110679365 (Eukaryotic translation initiation factor 4 gamma 3), Aedes aegypti

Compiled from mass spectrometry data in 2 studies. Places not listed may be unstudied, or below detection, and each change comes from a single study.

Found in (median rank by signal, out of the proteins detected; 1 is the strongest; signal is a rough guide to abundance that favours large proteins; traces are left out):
  testis (Aedes aegypti with Wolbachia pipientis)	rank 100 of 2400 (1 study)
  adult female	rank 300 of 450 (1 study)

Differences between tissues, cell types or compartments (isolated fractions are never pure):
  early embryo vs testis, in Aedes aegypti: 10x lower (n=3)